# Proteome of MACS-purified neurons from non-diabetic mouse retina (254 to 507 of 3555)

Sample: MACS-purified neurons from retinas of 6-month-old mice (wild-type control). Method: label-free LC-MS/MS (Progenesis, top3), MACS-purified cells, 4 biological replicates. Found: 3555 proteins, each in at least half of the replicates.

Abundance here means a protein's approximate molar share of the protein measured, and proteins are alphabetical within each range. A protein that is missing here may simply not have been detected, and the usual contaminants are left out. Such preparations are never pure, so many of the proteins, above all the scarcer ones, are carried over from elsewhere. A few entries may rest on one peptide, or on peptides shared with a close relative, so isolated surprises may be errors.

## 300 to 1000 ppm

| Gene | Protein name |
| --- | --- |
| 2010107E04RIK |  |
| ACADM | Acadm |
| ACTN4 |  |
| ACTR1A |  |
| ACTR1B |  |
| AIFM1 |  |
| ANXA5 |  |
| AP2B1 |  |
| AP2M1 |  |
| APEX1 |  |
| API5 |  |
| ARL3 |  |
| ARR3 |  |
| ATP2B2 |  |
| ATP6V1E1 |  |
| BDH1 |  |
| C2CD2L |  |
| CAMK2D |  |
| CAPZB | Capzb |
| CBR1 |  |
| CCT2 |  |
| CCT4 |  |
| CCT5 |  |
| CCT6A |  |
| CCT7 |  |
| CCT8 |  |
| CD81 |  |
| CNDP2 |  |
| CNGB1 |  |
| COX7A2 |  |
| COX7C |  |
| CPT1A |  |
| CUL3 |  |
| DHX9 |  |
| DNM3 |  |
| DSTN |  |
| EEF1G |  |
| ESD |  |
| EXOC6 |  |
| FAM169A | Soluble lamin-associated protein of 75 kDa isoform X2 |
| FH1 |  |
| GANAB | Ganab |
| GBAS |  |
| GM11273 |  |
| GNB2 |  |
| GNB5 |  |
| GNG2 |  |
| GSTA4 |  |
| HACD3 |  |
| HIBCH | Hibch |
| HIST1H1A |  |
| HIST1H1B |  |
| HMGB1 |  |
| HNRNPA2B1 | Hnrnpa2b1 |
| HSDL1 |  |
| IARS2 |  |
| IDH3G |  |
| IMPDH1 | Impdh1 |
| LTA4H |  |
| MAP3K6 |  |
| ME2 |  |
| MGAT4B |  |
| MPP1 |  |
| MRPL15 |  |
| MT-ND3 |  |
| NAPA |  |
| NDUFA10 | Ndufa10 |
| NDUFA13 | Ndufa13 |
| NDUFB11 | Ndufb11 |
| NDUFB3 | Ndufb3 |
| NDUFB8 | Ndufb8 |
| OAT |  |
| OPA1 |  |
| OPN1MW |  |
| OXCT1 |  |
| PDHA1 |  |
| PDIA3 |  |
| PDXK |  |
| PFKP |  |
| PGRMC1 | Pgrmc1 |
| PHB |  |
| PPIB |  |
| PRDX5 |  |
| PRDX6 |  |
| PRKCA | Prkca |
| PSMB2 |  |
| PYGB |  |
| QDPR |  |
| RAP1GDS1 |  |
| RPN1 |  |
| SEC22B |  |
| SFPQ |  |
| SFXN3 |  |
| SLC12A5 |  |
| SLC17A7 |  |
| SLC32A1 |  |
| SLC6A1 |  |
| SNAP25 |  |
| SNRPD2 | Snrpd2 |
| SYNGR1 | Syngr1 |
| SYNJ1 |  |
| TCP1 |  |
| TIMM44 |  |
| TMED10 |  |
| TUBB4B |  |
| UQCR10 |  |
| VIM |  |
| VWA2 |  |

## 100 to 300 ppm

| Gene name | Description | Matched species |
| --- | --- | --- |
| 2200002J24RIK |  |  |
| 6430548M08RIK |  |  |
| 9530053A07RIK |  |  |
| ACAT1 |  |  |
| ACSL6 |  |  |
| ACTR2 |  |  |
| AHCYL1 | Ahcyl1 |  |
| ALDH1A1 |  |  |
| ALDH7A1 |  |  |
| AP2A1 |  |  |
| AP2S1 |  |  |
| APOA1BP |  |  |
| ARHGAP1 | Arhgap1 |  |
| ARL6 |  |  |
| ARPC2 |  |  |
| ASPH |  |  |
| ATP1B3 |  |  |
| ATP2A2 |  |  |
| ATP4A |  |  |
| ATP5K |  |  |
| ATP6V0C |  |  |
| AUH |  |  |
| BBS1 |  |  |
| BBS2 |  |  |
| BPNT1 |  |  |
| C1QBP |  |  |
| CADPS | Cadps |  |
| CAPZA2 | Capza2 |  |
| CD47 |  |  |
| CD9 |  |  |
| CPXM2 |  |  |
| CRMP1 |  |  |
| CSE1L |  |  |
| CSNK2A1 |  |  |
| CTBP2 |  |  |
| CYB5R1 |  |  |
| DDOST | Ddost |  |
| DDX1 |  |  |
| DDX17 |  |  |
| DDX6 |  |  |
| DHX15 |  |  |
| DIS3 |  |  |
| DYNC1LI1 |  |  |
| EFS |  |  |
| EIF2S3X |  |  |
| EIF4A2 |  |  |
| EPB4.1L3 |  |  |
| ERLIN2 | Erlin2 |  |
| EZR |  |  |
| FAHD2A |  |  |
| FAM178B | Protein FAM178B isoform X4 | Leptonychotes weddellii |
| FAM98B |  |  |
| GDPD1 |  |  |
| GLOD4 |  |  |
| GM9755 |  |  |
| GNAI2 |  |  |
| GNAQ |  |  |
| GNAZ |  |  |
| GPHN |  |  |
| GPX4 |  |  |
| GSR |  |  |
| GUK1 |  |  |
| H1F0 |  |  |
| H2AFZ |  |  |
| HBA-A2 |  |  |
| HNRNPA3 | Hnrnpa3 |  |
| HNRNPD | Hnrnpd |  |
| HNRNPL | Hnrnpl |  |
| HSD17B4 |  |  |
| HSPA9 |  |  |
| INPP1 |  |  |
| IPO5 |  |  |
| KDM5B |  |  |
| KHDRBS1 | Khdrbs1 |  |
| LONP1 |  |  |
| MAPK1 |  |  |
| MARCKS | Marcks |  |
| MILL1 |  |  |
| MPC2 |  |  |
| MPDU1 |  |  |
| MT-CO1 |  |  |
| MT-CO3 |  |  |
| NADK2 |  |  |
| NAP1L1 |  |  |
| NCEH1 |  |  |
| NCL |  |  |
| NDUFAB1 | Ndufab1 |  |
| NDUFB10 | Ndufb10 |  |
| NDUFB4 | Ndufb4 |  |
| NDUFB9 | Ndufb9 |  |
| NDUFS7 | Ndufs7 |  |
| NME1 |  |  |
| NOMO1 |  |  |
| NONO |  |  |
| OPN1SW |  |  |
| PARK7 |  |  |
| PCBP2 |  |  |
| PDIA4 |  |  |
| PPA2 |  |  |
| PPIA |  |  |
| PPME1 |  |  |
| PPP1R7 |  |  |
| PPP2CA |  |  |
| PPP2R1A |  |  |
| PREP |  |  |
| PRKACA | Prkaca |  |
| PRPF19 |  |  |
| PRPF8 |  |  |
| PRPS1 |  |  |
| PSMD12 |  |  |
| PSMD3 |  |  |
| PSMD7 |  |  |
| RAB1B |  |  |
| RAB5C |  |  |
| RAC1 |  |  |
| RBP3 |  |  |
| RHOA |  |  |
| RHOT1 |  |  |
| RPN2 |  |  |
| RPS13 |  |  |
| RPS3 |  |  |
| RPS4X |  |  |
| RPSA |  |  |
| SAMM50 |  |  |
| SCGN |  |  |
| SEPT5 |  |  |
| SH3GL2 |  |  |
| SHROOM2 | Shroom2 |  |
| SLC1A3 |  |  |
| SNRNP200 | Snrnp200 | Phyllostomus discolor |
| SSB |  |  |
| SYNCRIP | Syncrip |  |
| SYVN1 |  |  |
| TARDBP | Tardbp |  |
| THY1 |  |  |
| TMEM65 |  |  |
| TNPO1 |  |  |
| TRAPPC12 | Trappc12 |  |
| TUBB4A |  |  |
| UBE2N |  |  |
| UNC119 |  |  |
| UQCRQ | Uqcrq |  |
| VAT1L |  |  |
| VPS35 |  |  |
| WDR1 |  |  |
| ZCWPW1 | Zcwpw1 |  |